Title: RO60, Ro60, Y RNA binding protein in Canis lupus [A0A5F4C4V8]

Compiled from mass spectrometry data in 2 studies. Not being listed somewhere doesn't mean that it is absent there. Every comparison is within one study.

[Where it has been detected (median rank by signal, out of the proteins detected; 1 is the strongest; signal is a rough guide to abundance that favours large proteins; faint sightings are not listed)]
• endothelial colony-forming cells [no. 360 of 7200 (1 study)]
• SI-6 cells (Canis lupus familiaris with Influenza A virus) [no. 510 of 1300 (1 study)]
• MDCK cells (Canis lupus familiaris with Influenza A virus) [no. 560 of 1300 (1 study)]